Phostensin (PPP1R18), Homo sapiens (entries 1 to 297 of 891)

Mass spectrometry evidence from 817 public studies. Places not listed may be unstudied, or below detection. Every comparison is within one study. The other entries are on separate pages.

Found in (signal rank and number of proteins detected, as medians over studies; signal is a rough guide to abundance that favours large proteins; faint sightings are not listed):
- MD55A3 cells — #510 of 7700 (1 study)
- MUTZ-3 cells — #420 of 4200 (1 study)
- SNU-423 cells — #580 of 6600 (1 study)
- HFFF2 cells — #650 of 6700 (1 study)
- induced regulatory T cells — #480 of 3500 (1 study)
- pericytes (Homo sapiens with Severe acute respiratory syndrome coronavirus 2) — #730 of 6500 (1 study)
- fibroblasts (Homo sapiens with Murine respirovirus) — #780 of 7300 (1 study)
- monocytes — #520 of 3000 (3 studies, 490 to 770)
- lung endothelial cells — #880 of 8500 (1 study)
- BJ-5ta cells — #770 of 6400 (1 study)
- SK-MEL-147 cells — #860 of 8000 (1 study)
- CD8+ CAR-T cells — #780 of 6400 (1 study)
- fibroblasts (Homo sapiens with Human betaherpesvirus 5) — #820 of 6900 (1 study)
- kidney endothelial cells — #930 of 8500 (1 study)
- B cells — #550 of 2900 (3 studies, 400 to 810)
- 1BR3-hTERT cells — #890 of 7400 (1 study)
- pericytes (Homo sapiens with Human immunodeficiency virus 1 with Severe acute respiratory syndrome coronavirus 2) — #850 of 6500 (1 study)
- monocyte-derived mature dendritic cells — #660 of 3900 (1 study)
- dental pulp stem cells — #710 of 4400 (1 study)
- myoblasts (Homo sapiens with Zika virus) — #620 of 3300 (1 study)
- melanoma tumor — #560 of 2700 (1 study)
- spleen — #620 of 3200 (1 study)
- microglia — #940 of 7200 (1 study)
- liver endothelial cells — #1000 of 8400 (1 study)
- mature monocyte-derived dendritic cells — #690 of 3800 (1 study)
- BT40 cells — #770 of 4600 (1 study)
- cardiac endothelial cells — #1000 of 8400 (1 study)
- myoblasts — #660 of 3400 (1 study)
- aortic endothelial cells — #890 of 6100 (2 studies, 780 to 1000)
- pleura — #850 of 5500 (1 study)
- SEM cells — #1000 of 8100 (1 study)
- HFE145 cells — #560 of 2400 (1 study)
- SK-MEL-28 cells — #1200 of 11000 (1 study)
- bone marrow stromal stem cells — #700 of 3700 (1 study)
- monocyte-derived mature dendritic cells (Homo sapiens with Human alphaherpesvirus 2) — #720 of 3900 (1 study)
- tonsil — #820 of 5000 (1 study)
- CD4+ T cells — #830 of 5200 (4 studies, 590 to 1800)
- blood outgrowth endothelial cells — #1100 of 8300 (1 study)
- endothelial colony forming cells — #1100 of 8300 (1 study)
- brain endothelial cells — #1100 of 8500 (1 study)
- monocyte-derived mature dendritic cells (Homo sapiens with Human alphaherpesvirus 1) — #730 of 3900 (1 study)
- peripheral blood mononuclear cells — #910 of 5900 (5 studies, 750 to 2500)
- mesenchymal stem cells — #960 of 6300 (3 studies, 640 to 1600)
- foreskin fibroblasts — #850 of 4900 (2 studies, 450 to 1200)
- WM-266-4 cells — #600 of 2500 (1 study)
- SCC13 cells — #810 of 4400 (1 study)
- epidermis of skin equivalent — #740 of 3700 (1 study)
- mature monocyte-derived dendritic cells (Homo sapiens with human herpesvirus 1) — #760 of 3800 (1 study)
- A431 cells — #1100 of 7900 (3 studies, 850 to 1600)
- regulatory T cells — #700 of 3100 (1 study)
- TIG-3 cells — #1000 of 6700 (1 study)
- kidney tubular epithelial cells — #1200 of 9200 (1 study)
- CD8+ T cells — #650 of 2600 (3 studies, 590 to 930)
- iPSC-derived macrophages — #870 of 4500 (4 studies, 640 to 1400)
- SNU-387 cells — #1000 of 6300 (2 studies, 760 to 1300)
- activated CD4+ T cells — #770 of 3400 (1 study)
- RCC4 cells — #1100 of 6300 (1 study)
- lymphoma cell lines — #1300 of 9100 (1 study)
- lung microvascular endothelial cells — #910 of 4600 (1 study)
- CD3+ T cells — #760 of 3100 (1 study)
- HFFF2 cells (Homo sapiens with Human betaherpesvirus 5) — #1100 of 6800 (1 study)
- CD4+CCR6+ T cells — #960 of 5000 (1 study)
- bronchial epithelial cells (Homo sapiens with Severe acute respiratory syndrome coronavirus 2) — #1000 of 5400 (1 study)
- SaOS-2 cells — #1000 of 5400 (2 studies, 930 to 1100)
- conventional CD4+ T cells — #780 of 3000 (1 study)
- dermal lymphatic endothelial cells — #970 of 4600 (1 study)
- luminal progenitor cells — #1100 of 5800 (1 study)
- osteoblasts — #1200 of 7100 (1 study)
- coronary artery endothelial cells — #980 of 4700 (3 studies, 880 to 1400)
- NCI-H1975 cells — #1300 of 7900 (1 study)
- iPSC-derived endothelial cells — #1200 of 6700 (1 study)
- SW1990 cells — #1200 of 7000 (1 study)
- renal proximal tubular epithelial cells — #1300 of 7500 (1 study)
- BLM cells — #1300 of 7700 (1 study)
- dermal microvascular endothelial cells — #1200 of 6700 (2 studies, 1100 to 1300)
- HFFF-TERT fibroblasts — #1200 of 6900 (2 studies, 840 to 1600)
- Hs 578T cells — #1100 of 5600 (2 studies, 1000 to 1200)
- urothelial cells (Homo sapiens with BK polyomavirus) — #1300 of 7500 (1 study)
- skin-derived mast cells — #950 of 4100 (1 study)
- valve interstitial cells — #1300 of 7600 (1 study)
- urothelial cells — #1300 of 7500 (1 study)
- NCI-H929 cells — #1400 of 8500 (1 study)
- endothelial cells — #980 of 4300 (1 study)
- DKFZ-BT40 cells — #1100 of 5600 (1 study)
- renal proximal tubular epithelial cells (Homo sapiens with BK polyomavirus) — #1300 of 7500 (1 study)
- monocyte-derived dendritic cells — #690 of 2100 (1 study)
- synovial fibroblasts — #960 of 4100 (2 studies, 460 to 1500)
- HFFF-TERT fibroblasts (Homo sapiens with Vaccinia virus) — #1300 of 6900 (2 studies, 860 to 1600)
- CD4+ CAR-T cells — #1100 of 5100 (1 study)
- HUVEC — #1200 of 6500 (5 studies, 930 to 1900)
- LX-2 cells — #1300 of 7300 (2 studies, 1000 to 1600)
- bronchial epithelial cells (Homo sapiens with Severe acute respiratory syndrome-related coronavirus) — #1100 of 5400 (1 study)
- EGI-1 cells — #1200 of 5800 (1 study)
- aortic smooth muscle cells — #1100 of 5300 (1 study)
- naive B cells — #890 of 3300 (2 studies, 630 to 1200)
- bronchial epithelial cells — #940 of 3600 (2 studies, 740 to 1100)
- mesangial cells — #1300 of 6800 (1 study)
- JJN-3 cells — #1400 of 8400 (1 study)
- U1 cells (Homo sapiens with Human immunodeficiency virus 1) — #1300 of 6400 (1 study)
- T cells — #980 of 3900 (6 studies, 720 to 1400)
- KYSE-270 cells — #1400 of 8300 (1 study)
- HLE-B3 cells — #1100 of 4600 (1 study)
- OVCAR-8 cells — #1200 of 6000 (3 studies, 1200 to 1400)
- pancreatic stellate cells — #510 of 1000 (1 study)
- hTERT RPE-1 cells — #1300 of 7100 (3 studies, 1000 to 1700)
- memory T cells — #1200 of 5500 (1 study)
- N/TERT-1 keratinocytes — #1300 of 6900 (1 study)
- H4 cells — #1200 of 5100 (1 study)
- LM2 cells — #1400 of 7400 (1 study)
- RS4;11 cells — #1200 of 5800 (1 study)
- internal thoracic artery endothelial cells — #890 of 3000 (1 study)
- ARPE-19 cells — #1300 of 6600 (2 studies, 1000 to 1600)
- bone marrow mesenchymal stromal cells — #1100 of 4800 (2 studies, 1000 to 1200)
- SD-1 cells — #1200 of 5700 (1 study)
- RKO cells — #1200 of 5600 (8 studies, middle half 960 to 1700)
- fibroblasts — #1400 of 6800 (5 studies, 810 to 1500)
- CHME3 cells — #1000 of 3800 (1 study)
- mature monocyte-derived dendritic cells (Homo sapiens with human herpesvirus 2) — #1000 of 3800 (1 study)
- U-87 MG cells — #1400 of 7400 (3 studies, 760 to 1700)
- HGEK-16 gingival keratinocytes — #930 of 3100 (1 study)
- lentoid bodies — #1600 of 8700 (1 study)
- OCI cells — #900 of 2900 (1 study)
- MDA-MB-231-LM2 cells — #1300 of 5600 (1 study)
- HMC3 cells — #1500 of 8100 (2 studies, 950 to 2100)
- HGEK-16 gingival keratinocytes (Homo sapiens with Aggregatibacter aphrophilus) — #980 of 3300 (1 study)
- HGEK-16 gingival keratinocytes (Homo sapiens with Aggregatibacter aphrophilus with Aggregatibacter actinomycetemcomitans) — #980 of 3300 (1 study)
- IMR-90 cells — #1500 of 7500 (1 study)
- Burkitt lymphoma tumor — #1200 of 4900 (1 study)
- iPSC-derived neural cells — #1600 of 8300 (1 study)
- cancer-associated fibroblasts — #1400 of 6700 (2 studies, 1300 to 1600)
- olfactory neuroepithelial cells — #940 of 2900 (1 study)
- dermal fibroblasts — #1300 of 5300 (10 studies, middle half 1100 to 1600)
- pericytes — #1400 of 6500 (1 study)
- adipose-derived stem cells — #980 of 3100 (1 study)
- NALM-6 cells — #1600 of 8100 (1 study)
- hepatic stellate cells — #1400 of 6400 (1 study)
- monocyte-derived macrophages — #1100 of 3900 (10 studies, middle half 630 to 1300)
- Hep3B2.1-7 cells — #1400 of 6600 (1 study)
- NCI-H23 cells — #1300 of 5400 (2 studies, 1000 to 1600)
- HSB-2 cells — #1000 of 3300 (1 study)
- liver sinusoidal endothelial cells — #1500 of 6800 (1 study)
- gastric tumor tissue immune cells — #720 of 1600 (1 study)
- gingival fibroblasts (Homo sapiens with Human alphaherpesvirus 1) — #1300 of 5200 (1 study)
- K029A cells — #1500 of 6600 (1 study)
- bone marrow plasma cells — #1400 of 5900 (1 study)
- MFM223 and MDA-MB-231 cells — #1500 of 6900 (1 study)
- CD34+ hematopoietic stem/progenitor cells — #1500 of 7000 (1 study)
- cardiac fibroblasts — #1000 of 3200 (2 studies, 770 to 1300)
- Tig120 fibroblasts — #1100 of 3500 (1 study)
- umbilical cord blood — #870 of 2200 (1 study)
- HFFF-TERT fibroblasts (Homo sapiens with Human betaherpesvirus 5) — #1600 of 7000 (2 studies, 1400 to 1700)
- A-498 cells — #1400 of 5300 (2 studies, 1000 to 1800)
- B-ALL cells — #800 of 1800 (1 study)
- naive T cells — #1400 of 5400 (1 study)
- HK-2 cells (Homo sapiens with Severe acute respiratory syndrome coronavirus 2) — #1300 of 4300 (1 study)
- HPNE cells — #1300 of 4900 (1 study)
- embryoid bodies — #1600 of 7200 (1 study)
- brain microvascular endothelial cells — #1400 of 4900 (5 studies, 1000 to 1600)
- skin fibroblasts — #1200 of 3900 (8 studies, middle half 800 to 1400)
- BT-549 cells — #1500 of 5900 (4 studies, 1100 to 2200)
- astrocytes — #1300 of 4800 (2 studies, 1100 to 1600)
- pancreatic tumor — #1700 of 7600 (3 studies, 1100 to 2900)
- KGN cells — #1300 of 4100 (3 studies, 1000 to 1300)
- pluripotent stem cell-derived neurons — #1300 of 4100 (1 study)
- DAOY cells — #1500 of 5900 (2 studies, 1500 to 1600)
- RPE1 cells — #1200 of 3800 (4 studies, 610 to 1600)
- ovarian clear cell carcinoma cells — #1500 of 6100 (1 study)
- oral squamous cell carcinoma — #1300 of 4600 (1 study)
- 451Lu cells — #1200 of 4000 (1 study)
- giant cell tumor of bone cells — #1700 of 7000 (1 study)
- H1299 cells — #1700 of 7300 (3 studies, 1500 to 2200)
- glioblastoma cells — #1700 of 6800 (4 studies, 1100 to 2500)
- SK-N-SH cells (Homo sapiens with Severe acute respiratory syndrome coronavirus 2) — #1400 of 4600 (1 study)
- HFF-1 cells — #1400 of 4700 (4 studies, 1200 to 1600)
- 1321N1 cells — #2100 of 11000 (1 study)
- RPTEC/TERT1 cells — #1200 of 3300 (2 studies, 970 to 1400)
- GAMG cells — #1700 of 7000 (2 studies, 1600 to 1800)
- CD8+ T cell clones — #1100 of 2800 (1 study)
- colon — #1400 of 4800 (3 studies, 1400 to 2100)
- podocytes — #1100 of 2900 (1 study)
- AC16 cells (Homo sapiens with Severe acute respiratory syndrome coronavirus 2) — #1400 of 4400 (1 study)
- OKF6/TERT1 cells — #1300 of 4100 (1 study)
- glioma stem cells — #1900 of 8500 (2 studies, 1300 to 2500)
- HFF-1 cells (Homo sapiens with Human betaherpesvirus 5) — #1500 of 5100 (1 study)
- meibomian gland carcinoma cells — #1300 of 3800 (1 study)
- umbilical vein endothelial cells — #1600 of 5600 (4 studies, 1100 to 2300)
- HUVEC-CS cells — #1600 of 5900 (1 study)
- SCC-25 cells — #1200 of 3300 (1 study)
- SU.86.86 cells — #1900 of 7900 (1 study)
- HGEK-16 gingival keratinocytes (Homo sapiens with Aggregatibacter actinomycetemcomitans) — #1200 of 3300 (1 study)
- MDA-MB-231 cells — #1400 of 4600 (36 studies, middle half 1000 to 1700)
- osteosarcoma cells — #1800 of 7100 (1 study)
- intermediate monocytes — #1400 of 4100 (1 study)
- macrophages — #1300 of 3600 (2 studies, 850 to 1700)
- iPSC-derived astrocytes — #1800 of 6800 (4 studies, 1400 to 4400)
- HK-2 cells — #1500 of 4600 (2 studies, 1100 to 1800)
- DKFZ-BT66 cells — #1600 of 5700 (1 study)
- brain organoids (Homo sapiens with Oropouche virus) — #1600 of 5200 (1 study)
- MEG-01 cells — #1900 of 7300 (2 studies, 1200 to 2600)
- HT-1080 cells — #1600 of 5000 (5 studies, 1200 to 1800)
- 143B cells — #1500 of 4500 (1 study)
- bone marrow mesenchymal progenitor cells — #1300 of 3500 (1 study)
- lymphoblastoid cells — #1400 of 3600 (2 studies, 1200 to 1500)
- BEAS-2B cells — #1600 of 5200 (2 studies, 1500 to 1800)
- pancreatic stroma — #1000 of 2000 (1 study)
- tumor — #1800 of 6200 (1 study)
- MOLT-4 cells — #1700 of 5600 (2 studies, 1200 to 2200)
- astrocytes (Homo sapiens with Severe acute respiratory syndrome coronavirus 2) — #1700 of 5600 (1 study)
- U937 cells — #1700 of 5400 (6 studies, 1200 to 1900)
- pancreatic cancer cell lines — #1400 of 3500 (1 study)
- KBM-7 cells — #2000 of 7500 (1 study)
- SUM159PT cells — #1700 of 5600 (5 studies, 1100 to 2400)
- iPSC-derived microglia — #1600 of 4800 (4 studies, 980 to 2400)
- SKM-1 cells — #1800 of 6000 (1 study)
- Hs 766T cells — #1100 of 2400 (2 studies, 1000 to 1300)
- keratinocytes — #1500 of 4100 (6 studies, 840 to 3000)
- menstrual blood-derived mesenchymal stem cells — #840 of 1300 (1 study)
- Kasumi-1 cells — #1700 of 5000 (2 studies, 1200 to 2200)
- cholangiocytes — #2000 of 7500 (1 study)
- A1847 cells — #1600 of 4400 (1 study)
- T24 cells — #1900 of 6400 (2 studies, 1500 to 2300)
- ERα-CALUX cells — #1600 of 4700 (1 study)
- NB1 cells — #2200 of 8300 (2 studies, 1300 to 3000)
- SK-N-SH cells (Homo sapiens with West Nile virus) — #1400 of 3200 (1 study)
- cultured adipocytes — #1900 of 6000 (1 study)
- HFF-1 cells (Homo sapiens with Monkeypox virus) — #1300 of 3000 (1 study)
- SK-N-SH cells (Homo sapiens with Japanese encephalitis virus) — #1400 of 3200 (1 study)
- WPMY-1 cells — #1300 of 3100 (1 study)
- UT-7 cells — #1800 of 5900 (1 study)
- cultured breast cell line — #2000 of 6900 (1 study)
- head and neck squamous cell carcinoma tumor — #2300 of 9200 (1 study)
- SeAx cells — #1400 of 3500 (1 study)
- OCI-AML2 cells — #1800 of 5200 (2 studies, 1200 to 2300)
- HMEC-1 cells — #1400 of 3300 (1 study)
- induced neurons — #2000 of 6700 (4 studies, 1900 to 2000)
- bladder cancer cell lines — #1700 of 4900 (1 study)
- myotubes — #1500 of 3700 (2 studies)
- OCI-AML3 cells — #1600 of 4300 (3 studies, 1600 to 2000)
- SK-N-SH cells — #1400 of 3300 (1 study)
- WM239A cells — #2100 of 7200 (1 study)
- pancreas — #2000 of 6400 (3 studies, 960 to 3000)
- lung — #2100 of 7300 (4 studies, 1600 to 2900)
- circulating osteoprogenitor cells — #1300 of 2900 (1 study)
- AC16 cells — #2000 of 6500 (2 studies, 1000 to 3000)
- metastatic pancreatic ductal adenocarcinoma tumor — #2100 of 7000 (1 study)
- HFE cells — #1000 of 1700 (1 study)
- blood neutrophils — #1600 of 4000 (7 studies, 970 to 2000)
- skeletal muscle myotubes — #1400 of 3300 (1 study)
- SK-OV-3 cells — #1500 of 3400 (4 studies, 720 to 2600)
- iPSC-derived astrocytes (Homo sapiens with JC polyomavirus) — #2200 of 7600 (1 study)
- exocrine pancreas parenchyma — #1300 of 2500 (1 study)
- MM6 cells — #2000 of 5900 (1 study)
- ABC-1 cells — #1500 of 3300 (1 study)
- thymus — #1400 of 3100 (1 study)
- iPSC-derived cortical neurons — #1900 of 5500 (2 studies, 1400 to 2400)
- U2OS cells — #2100 of 6500 (14 studies, middle half 1700 to 2300)
- LPS141 cells — #2100 of 6600 (1 study)
- SIG-M5 cells — #2000 of 5800 (1 study)
- astrocytes (Homo sapiens with Human immunodeficiency virus 1 with Severe acute respiratory syndrome coronavirus 2) — #2000 of 5600 (1 study)
- HEL cells — #1900 of 5500 (1 study)
- N/TERT keratinocytes — #1800 of 4700 (1 study)
- bone marrow mesenchymal stem cells — #2000 of 5500 (2 studies, 1200 to 2800)
- SK-HEP-1 cells — #1600 of 3600 (1 study)
- leukemic stem/progenitor cells — #2400 of 7800 (1 study)
- HCCLM3 cells — #2000 of 5800 (1 study)
- ME-1 cells — #2000 of 5800 (1 study)
- THP-1 macrophages (Homo sapiens with Vaccinia virus) — #2300 of 7200 (1 study)
- Mono-Mac-6 cells — #2100 of 6000 (1 study)
- HCA2 fibroblasts — #1200 of 2000 (1 study)
- mobilized peripheral blood CD34+ cells — #2400 of 8300 (1 study)
- A431/CCKBR cells — #1600 of 3500 (1 study)
- gastric tumor stroma — #1100 of 1500 (1 study)
- medulloblastoma tumor — #2500 of 8300 (1 study)
- iPSC-derived neurons — #2200 of 6900 (5 studies, 1500 to 3700)
- fibroblasts (Homo sapiens with human cytomegalovirus) — #2200 of 6600 (1 study)
- liver spheroids — #2100 of 5900 (1 study)
- Jurkat cells — #2300 of 7100 (10 studies, middle half 2200 to 2600)
- iPSC-derived myoblasts — #2100 of 5700 (1 study)
- peripheral blood leukocytes — #1700 of 4100 (1 study)
- MelJuSo cells — #2200 of 6700 (1 study)
- tumor-associated macrophages — #1900 of 4700 (2 studies, 1400 to 2400)
- PANC-1 and stellate cell co-culture — #1300 of 2200 (1 study)
- DU145 cells — #2200 of 6200 (2 studies, 1700 to 2700)
- iPSC-derived neuronal cells — #2400 of 7600 (1 study)
- trophoblast stem cells — #1800 of 4400 (1 study)
- KG-1 cells — #2200 of 6000 (1 study)
- colon cancer cells — #2200 of 6100 (1 study)
- cartilage chondrocytes — #1500 of 3100 (1 study)
- HBEC3-KT cells — #1900 of 4600 (1 study)
- melanoma — #2400 of 7300 (3 studies, 1800 to 2800)
- Panc 10.05 cells — #2100 of 5500 (1 study)
- SU-DIPGXIII cells — #1400 of 2600 (1 study)
- EA.hy926 cells — #2500 of 7900 (2 studies, 2200 to 2800)
- neutrophils — #1600 of 3100 (4 studies, 950 to 1800)
- cytotrophoblast progenitor cells — #1500 of 2900 (1 study)
- HFFF-TERT fibroblasts (Homo sapiens with human cytomegalovirus) — #2100 of 5800 (1 study)
- EOL-1 cells — #2200 of 5900 (1 study)